**BCCIP (BRCA2 and CDKN1A-interacting protein) in Bos taurus**

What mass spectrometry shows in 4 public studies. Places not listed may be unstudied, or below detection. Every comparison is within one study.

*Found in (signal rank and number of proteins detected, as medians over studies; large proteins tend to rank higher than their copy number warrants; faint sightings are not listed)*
MDBK cells: no. 1400 of 3100 (1 study)
MDBK cells (Bos taurus with Caprine alphaherpesvirus 1): no. 1600 of 3100 (1 study)
granulosa cells: no. 1900 of 4100 (1 study)
testis: no. 2000 of 4400 (1 study)
rumen epithelium: no. 2100 of 3000 (1 study)